tial1, Nucleolysin TIAR, Danio rerio

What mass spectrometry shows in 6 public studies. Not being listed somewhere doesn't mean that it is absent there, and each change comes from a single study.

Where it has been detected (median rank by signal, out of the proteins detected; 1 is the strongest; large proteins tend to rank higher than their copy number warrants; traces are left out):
* PAC2 cells; rank 360 of 6400 (1 study)
* larval trunk; rank 970 of 5700 (1 study)
* embryo; rank 2400 of 5700 (2 studies, 1400 to 3400)
* atrium; rank 2500 of 5300 (1 study)
* ventricle; rank 2700 of 5000 (1 study)
* sperm; rank 3000 of 4700 (1 study)